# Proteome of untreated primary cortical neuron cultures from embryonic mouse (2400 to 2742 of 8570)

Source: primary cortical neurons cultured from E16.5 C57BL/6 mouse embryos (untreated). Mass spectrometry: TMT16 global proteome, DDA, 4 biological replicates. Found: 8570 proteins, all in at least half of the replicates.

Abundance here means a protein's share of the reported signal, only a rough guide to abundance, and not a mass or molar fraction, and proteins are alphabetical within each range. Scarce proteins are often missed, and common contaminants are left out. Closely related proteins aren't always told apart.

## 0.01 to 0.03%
gene	description
5031439G07Rik	Uncharacterized protein KIAA0930 homolog
Abhd10	Palmitoyl-protein thioesterase ABHD10, mitochondrial
Abhd6	Monoacylglycerol lipase ABHD6
Acox1	Peroxisomal acyl-coenzyme A oxidase 1
Acsf3	Malonate--CoA ligase ACSF3, mitochondrial
Adam23	Disintegrin and metalloproteinase domain-containing protein 23
Adamts15	A disintegrin and metalloproteinase with thrombospondin motifs 15
Adgrb1	Adhesion G protein-coupled receptor B1
Adgrb3	Adhesion G protein-coupled receptor B3
Agl	Glycogen debranching enzyme
Ago1	Protein argonaute-1
Agtpbp1	Cytosolic carboxypeptidase 1
Ahctf1	Protein ELYS
Ajm1	Apical junction component 1 homolog
Akap10	A-kinase anchor protein 10, mitochondrial
Aldh3a2	Aldehyde dehydrogenase family 3 member A2
Aldoc	Fructose-bisphosphate aldolase C
Anapc1	Anaphase-promoting complex subunit 1
Ankrd28	Serine/threonine-protein phosphatase 6 regulatory ankyrin repeat subunit A
Anks1a	Ankyrin repeat and SAM domain-containing protein 1A
Aprt	Adenine phosphoribosyltransferase
Arf5	ADP-ribosylation factor 5
Armc10	Armadillo repeat-containing protein 10
Arpp21	cAMP-regulated phosphoprotein 21
Ascc3	Activating signal cointegrator 1 complex subunit 3
Atad1	Outer mitochondrial transmembrane helix translocase
Atp6v1g2	V-type proton ATPase subunit G 2
Babam2	BRISC and BRCA1-A complex member 2
Bltp3a	Bridge-like lipid transfer protein family member 3A
Btaf1	B-TFIID TATA-box binding protein associated factor 1
Btf3	Transcription factor BTF3
C1qbp	Complement component 1 Q subcomponent-binding protein, mitochondrial
Cadm1	Cell adhesion molecule 1
Camk2a	Calcium/calmodulin-dependent protein kinase type II subunit alpha
Camk2g	calcium/calmodulin-dependent protein kinase
Camkk2	Calcium/calmodulin-dependent protein kinase kinase 2
Cap2	Adenylyl cyclase-associated protein 2
Capza1	F-actin-capping protein subunit alpha-1
Carmil1	F-actin-uncapping protein LRRC16A
Ccdc91	Coiled-coil domain-containing protein 91
Cd200	OX-2 membrane glycoprotein
Cdh10	Cadherin-10
Cdk17	Cyclin-dependent kinase 17
Cdk5rap3	CDK5 regulatory subunit-associated protein 3
Chd5	Chromodomain-helicase-DNA-binding protein 5
Cirbp	Cold-inducible RNA-binding protein
Cmtr1	Cap-specific mRNA (nucleoside-2'-O-)-methyltransferase 1
Cnnm4	Metal transporter CNNM4
Cnot10	CCR4-NOT transcription complex subunit 10
Cntnap1	Contactin-associated protein 1
Cntnap2	Contactin-associated protein-like 2
Cog1	Conserved oligomeric Golgi complex subunit 1
Coq9	Ubiquinone biosynthesis protein COQ9, mitochondrial
Cox6b1	Cytochrome c oxidase subunit 6B1
Cpne1	Copine-1
Csk	Tyrosine-protein kinase CSK
Cyp51a1	Lanosterol 14-alpha demethylase
Dars2	Aspartate--tRNA ligase, mitochondrial
Dazap1	DAZ-associated protein 1
Dcakd	Dephospho-CoA kinase domain-containing protein
Dctn5	Dynactin subunit 5
Dcun1d1	DCN1-like protein 1
Ddx18	ATP-dependent RNA helicase DDX18
Ddx50	ATP-dependent RNA helicase DDX50
Dgkh	Diacylglycerol kinase eta
Dhx36	ATP-dependent DNA/RNA helicase DHX36
Dhx38	Pre-mRNA-splicing factor ATP-dependent RNA helicase PRP16
Dis3	Exosome complex exonuclease RRP44
Dlgap1	Disks large-associated protein 1
Dmap1	DNA methyltransferase 1-associated protein 1
Dnaja4	DnaJ homolog subfamily A member 4
Dnajb14	DnaJ homolog subfamily B member 14
Dner	Delta and Notch-like epidermal growth factor-related receptor
Dnm2	Dynamin-2
Dpp10	Inactive dipeptidyl peptidase 10
Drg1	Developmentally-regulated GTP-binding protein 1
Dscaml1	Cell adhesion molecule DSCAML1
Dus3l	tRNA-dihydrouridine(47) synthase [NAD(P)(+)]-like
Ecsit	Evolutionarily conserved signaling intermediate in Toll pathway, mitochondrial
Eif2b3	Translation initiation factor eIF2B subunit gamma
Eif4enif1	Eukaryotic translation initiation factor 4E transporter
Elavl2	ELAV-like protein 2
Elmod1	ELMO domain-containing protein 1
Elp3	Elongator complex protein 3
Elp4	Elongator complex protein 4
Emc3	ER membrane protein complex subunit 3
Epb41l2	Epb4.1l2 protein
Ergic1	Endoplasmic reticulum-Golgi intermediate compartment protein 1
Erh	Enhancer of rudimentary homolog
Esd	S-formylglutathione hydrolase
Ewsr1	RNA-binding protein EWS
Exoc6	Exocyst complex component 6
Extl3	Exostosin-like 3
Fam50a	Protein FAM50A
Fech	Ferrochelatase, mitochondrial
Fgd4	FYVE, RhoGEF and PH domain-containing protein 4
Fhl1	Four and a half LIM domains protein 1
Flad1	FAD synthase
Fnbp1	Formin-binding protein 1
Foxk2	Forkhead box protein K2
Frmpd4	FERM and PDZ domain-containing protein 4
Gaa	Lysosomal alpha-glucosidase
Gabrb3	Gamma-aminobutyric acid receptor subunit beta-3
Gar1	H/ACA ribonucleoprotein complex subunit 1
Gatm	Glycine amidinotransferase, mitochondrial
Gfm2	Ribosome-releasing factor 2, mitochondrial
Gga2	ADP-ribosylation factor-binding protein GGA2
Glo1	Lactoylglutathione lyase
Golga1	Golgin subfamily A member 1
Gpcpd1	Glycerophosphocholine phosphodiesterase GPCPD1
Gpm6a	Neuronal membrane glycoprotein M6-a
Gpx4	Phospholipid hydroperoxide glutathione peroxidase GPX4
Gramd1a	Protein Aster-A
Gtf2f1	General transcription factor IIF subunit 1
Gtf2f2	General transcription factor IIF subunit 2
Gtf3c4	General transcription factor 3C polypeptide 4
Gtpbp1	GTP-binding protein 1
Gtpbp4	GTP-binding protein 4
Gucy1a2	Guanylate cyclase soluble subunit alpha-2
Hadh	Hydroxyacyl-coenzyme A dehydrogenase, mitochondrial
Hdac6	Protein deacetylase HDAC6
Hspa13	Heat shock 70 kDa protein 13
Hspbp1	Hsp70-binding protein 1
Ids	Iduronate 2-sulfatase
Igf2bp3	Insulin-like growth factor 2 mRNA-binding protein 3
Ildr2	Immunoglobulin-like domain-containing receptor 2
Ints1	Integrator complex subunit 1
Irf2bp1	Interferon regulatory factor 2-binding protein 1
Isy1	Pre-mRNA-splicing factor ISY1 homolog
Itga6	Integrin alpha-6
Jpt2	Jupiter microtubule associated homolog 2
Kazn	Kazrin
Kctd12	BTB/POZ domain-containing protein KCTD12
Kctd16	BTB/POZ domain-containing protein KCTD16
Kctd3	BTB/POZ domain-containing protein KCTD3
Kdm3b	Lysine-specific demethylase 3B
Kif1b	Kinesin-like protein KIF1B
Klhdc4	Kelch domain-containing protein 4
Kpna1	Importin subunit alpha-5
Lamc1	Laminin subunit gamma-1
Las1l	Ribosomal biogenesis protein LAS1L
Lgi2	Leucine-rich repeat LGI family member 2
Luzp2	Leucine zipper protein 2
Lyar	Cell growth-regulating nucleolar protein
Lysmd1	LysM and putative peptidoglycan-binding domain-containing protein 1
Lzts3	Leucine zipper putative tumor suppressor 3
Magohb/Magoh	Protein mago nashi homolog 2
Map2k6	Dual specificity mitogen-activated protein kinase kinase 6
Map3k7	Mitogen-activated protein kinase kinase kinase 7
Mat2b	Methionine adenosyltransferase 2 subunit beta
Mcts1	Malignant T-cell-amplified sequence 1
Mdga2	MAM domain-containing glycosylphosphatidylinositol anchor protein 2
Me2	NAD-dependent malic enzyme, mitochondrial
Mesd	LRP chaperone MESD
Mfn2	Mitofusin-2
Mgst3	Glutathione S-transferase 3, mitochondrial
Micu1	Calcium uptake protein 1, mitochondrial
Mink1	Misshapen-like kinase 1
Mios	GATOR2 complex protein MIOS
Mms19	MMS19 nucleotide excision repair protein homolog
Mocs3	Adenylyltransferase and sulfurtransferase MOCS3
Morf4l1	Mortality factor 4-like protein 1
Mpp1	55 kDa erythrocyte membrane protein
Mrpl10	Large ribosomal subunit protein uL10m
Mrpl13	Large ribosomal subunit protein uL13m
Mrpl16	Large ribosomal subunit protein uL16m
Mrpl45	Large ribosomal subunit protein mL45
Mrps26	Small ribosomal subunit protein mS26
Mrps31	Small ribosomal subunit protein mS31
Msh6	DNA mismatch repair protein Msh6
Msrb2	Methionine-R-sulfoxide reductase B2, mitochondrial
Mtap	S-methyl-5'-thioadenosine phosphorylase
Mtch2	Mitochondrial carrier homolog 2
Mtcl1	Microtubule cross-linking factor 1
Mthfd2	Bifunctional methylenetetrahydrofolate dehydrogenase/cyclohydrolase, mitochondrial
Mtmr7	Phosphatidylinositol-3-phosphate phosphatase MTMR7
Mtss2	Protein MTSS 2
Myl6b	Myosin light chain 6B
Nat10	RNA cytidine acetyltransferase
Ncoa5	Nuclear receptor coactivator 5
Ndufa2	NADH dehydrogenase [ubiquinone] 1 alpha subcomplex subunit 2
Ndufa6	NADH dehydrogenase [ubiquinone] 1 alpha subcomplex subunit 6
Ndufab1	Acyl carrier protein, mitochondrial
Necap1	Adaptin ear-binding coat-associated protein 1
Nectin2	Nectin-2
Nemf	Ribosome quality control complex subunit NEMF
Nexn	Nexilin
Nfs1	Cysteine desulfurase
Nlgn2	Neuroligin-2
Noa1	Nitric oxide-associated protein 1
Nptx1	Neuronal pentraxin-1
Nrp2	Neuropilin-2
Nsg1	Neuronal vesicle trafficking-associated protein 1
Nudt11/Nudt10	Diphosphoinositol polyphosphate phosphohydrolase 3-beta
Nup155	Nuclear pore complex protein Nup155
Nyap1	Neuronal tyrosine-phosphorylated phosphoinositide-3-kinase adapter 1
Oxa1l	Mitochondrial inner membrane protein OXA1L
Oxsr1	Serine/threonine-protein kinase OSR1
Paf1	RNA polymerase II-associated factor 1 homolog
Pafah1b2	Platelet-activating factor acetylhydrolase IB subunit alpha2
Papss1	Bifunctional 3'-phosphoadenosine 5'-phosphosulfate synthase 1
Paxbp1	PAX3- and PAX7-binding protein 1
Pcbp1	Poly(rC)-binding protein 1
Pcdh10	Protocadherin 10
Pck2	Phosphoenolpyruvate carboxykinase [GTP], mitochondrial
Pcnp	PEST proteolytic signal-containing nuclear protein
Pde10a	cAMP and cAMP-inhibited cGMP 3',5'-cyclic phosphodiesterase 10A
Pde4b	Phosphodiesterase
Pdp1	[Pyruvate dehydrogenase [acetyl-transferring]]-phosphatase 1, mitochondrial
Pelp1	Proline-, glutamic acid- and leucine-rich protein 1
Pfdn1	Prefoldin subunit 1
Pgm3	Phosphoacetylglucosamine mutase
Phldb1	Pleckstrin homology-like domain family B member 1
Pigs	GPI-anchor transamidase component PIGS
Pkp4	Plakophilin-4
Pogz	Pogo transposable element with ZNF domain
Ppm1h	Protein phosphatase 1H
Prdx3	Thioredoxin-dependent peroxide reductase, mitochondrial
Preb	Guanine nucleotide-exchange factor SEC12
Prnp	Major prion protein
Prpsap1	Phosphoribosyl pyrophosphate synthase-associated protein 1
Psmd8	26S proteasome non-ATPase regulatory subunit 8
Psme3	Proteasome activator complex subunit 3
Psme4	Proteasome activator complex subunit 4
Ptn	Pleiotrophin
Ptp4a2	Protein tyrosine phosphatase type IVA 2
Ptpra	Receptor-type tyrosine-protein phosphatase alpha
Pxk	PX domain-containing protein kinase-like protein
Pycr1	Pyrroline-5-carboxylate reductase 1, mitochondrial
Pycr3	Pyrroline-5-carboxylate reductase 3
Rab11a	Ras-related protein Rab-11A
Rab39b	Ras-related protein Rab-39B
Rab3b	Ras-related protein Rab-3B
Rab6b	Ras-related protein Rab-6B
Rabgef1	Rab5 GDP/GTP exchange factor
Rai1	Retinoic acid-induced protein 1
Ranbp6	Ran-binding protein 6
Rapgef4	Rap guanine nucleotide exchange factor 4
Rasgrf1	Ras-specific guanine nucleotide-releasing factor 1
Rbm22	Pre-mRNA-splicing factor RBM22
Rbm27	RNA-binding protein 27
Rcn1	Reticulocalbin-1
Rheb	GTP-binding protein Rheb
Rhot1	Mitochondrial Rho GTPase 1
Rims2	Regulating synaptic membrane exocytosis protein 2
Ripor1	Rho family-interacting cell polarization regulator 1
Rmdn3	Regulator of microtubule dynamics protein 3
Rnf123	E3 ubiquitin-protein ligase RNF123
Rpl11	Large ribosomal subunit protein uL5
Rpl12	Large ribosomal subunit protein uL11
Rpl22l1	Ribosomal protein eL22-like 1
Rps21	Small ribosomal subunit protein eS21
Rps28	Small ribosomal subunit protein eS28
Rrp12	RRP12-like protein
Rsu1	Ras suppressor protein 1
RtcA	RNA 3'-terminal phosphate cyclase
Sars2	Serine--tRNA ligase, mitochondrial
Sccpdh	Saccharopine dehydrogenase-like oxidoreductase
Sde2	Splicing regulator SDE2
Sdk2	Protein sidekick-2
Senp7	Sentrin-specific protease 7
Serpinh1	Serpin H1
Sez6l2	Seizure 6-like protein 2
Sf3a2	Splicing factor 3A subunit 2
Sh3bgrl	Adapter Sh3bgrl
Sh3bgrl3	SH3 domain-binding glutamic acid-rich-like protein 3
Sin3a	Paired amphipathic helix protein Sin3a
Sirt5	NAD-dependent protein deacylase sirtuin-5, mitochondrial
Slain2	SLAIN motif-containing protein 2
Slc12a6	Solute carrier family 12 member 6
Slc1a3	Excitatory amino acid transporter 1
Slc25a27	Mitochondrial uncoupling protein 4
Smad1	Mothers against decapentaplegic homolog 1
Smarcal1	SWI/SNF-related matrix-associated actin-dependent regulator of chromatin subfamily A-like protein 1
Sms	Spermine synthase
Smu1	WD40 repeat-containing protein SMU1
Snrpb2	U2 small nuclear ribonucleoprotein B''
Snrpc	U1 small nuclear ribonucleoprotein C
Snu13	NHP2-like protein 1
Snx12	Sorting nexin-12
Snx18	Sorting nexin-18
Spats2	Spermatogenesis-associated serine-rich protein 2
Spats2l	SPATS2-like protein
Spin1	Spindlin-1
Stmn2	Stathmin-2
Stt3b	Dolichyl-diphosphooligosaccharide--protein glycosyltransferase subunit STT3B
Stxbp5l	Syntaxin-binding protein 5-like
Szt2	KICSTOR complex protein SZT2
Taco1	Translational activator of cytochrome c oxidase 1
Tbck	TBC domain-containing protein kinase-like protein
Tbl1xr1	F-box-like/WD repeat-containing protein TBL1XR1
Tceal3	Transcription elongation factor A protein-like 3
Tcf25	Ribosome quality control complex subunit TCF25
Tgoln1/Tgoln2	Trans-Golgi network integral membrane protein 1
Thyn1	Thymocyte nuclear protein 1
Tial1	Nucleolysin TIAR
Timm13	Mitochondrial import inner membrane translocase subunit Tim13
Tln1	Talin-1
Tm9sf2	Transmembrane 9 superfamily member 2
Tm9sf3	Transmembrane 9 superfamily member 3
Tmem126a	Transmembrane protein 126A
Tmem165	Putative divalent cation/proton antiporter TMEM165
Tmem214	Transmembrane protein 214
Tmem63b	Mechanosensitive cation channel TMEM63B
Tmf1	TATA element modulatory factor
Tnc	Tenascin
Tnpo1	Transportin-1
Tomm22	Mitochondrial import receptor subunit TOM22 homolog
Trappc14	Trafficking protein particle complex subunit 14
Trim67	Tripartite motif-containing protein 67
Trmt1	tRNA (guanine(26)-N(2))-dimethyltransferase
Trmt6	tRNA (adenine(58)-N(1))-methyltransferase non-catalytic subunit TRM6
Tro	Melanoma-associated antigen D1
Tsnax	Translin-associated protein X
Ttc7b	Tetratricopeptide repeat protein 7B
Uba3	NEDD8-activating enzyme E1 catalytic subunit
Ubxn1	UBX domain-containing protein 1
Ubxn4	UBX domain-containing protein 4
Uckl1	Uridine-cytidine kinase-like 1
Umps	Uridine 5'-monophosphate synthase
Unc45a	Protein unc-45 homolog A
Usp32	Ubiquitin carboxyl-terminal hydrolase 32
Usp39	Ubiquitin carboxyl-terminal hydrolase 39
Vat1l	Synaptic vesicle membrane protein VAT-1 homolog-like
Vps16	Vacuolar protein sorting-associated protein 16 homolog
Vps18	Vacuolar protein sorting-associated protein 18 homolog
Vps35l	VPS35 endosomal protein-sorting factor-like
Vps36	Vacuolar protein-sorting-associated protein 36
Vps4b	Vacuolar protein sorting-associated protein 4B
Vti1b	Vesicle transport through interaction with t-SNAREs homolog 1B
Washc1	WASH complex subunit 1
Wbp4	WW domain-binding protein 4
Wdr11	WD repeat-containing protein 11
Wdr33	pre-mRNA 3' end processing protein WDR33
Wfs1	Wolframin
Wnk1	Serine/threonine-protein kinase WNK1
Ythdc1	YTH domain-containing protein 1
Ythdf1	YTH domain-containing family protein 1
Zc3h11a	Zinc finger CCCH domain-containing protein 11A
Zmat2	Zinc finger matrin-type protein 2
Zmym2	Zinc finger MYM-type protein 2
Zmym4	Zinc finger MYM-type protein 4
Znf609	Zinc finger protein 609